# Homo sapiens WRB (Tail-anchored protein insertion receptor WRB) [B7Z1T1]

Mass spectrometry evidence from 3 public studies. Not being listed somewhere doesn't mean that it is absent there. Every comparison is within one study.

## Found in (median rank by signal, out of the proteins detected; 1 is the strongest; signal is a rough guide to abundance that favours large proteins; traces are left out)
- THP-1 macrophages — rank 3100 of 5500 (1 study)
- kidney tubular epithelial cells — rank 5900 of 9200 (1 study)

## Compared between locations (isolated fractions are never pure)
- membrane/organelle fraction vs cytosol, resting cells, in Homo sapiens CD4+ T cells: 3.2× higher (n=3)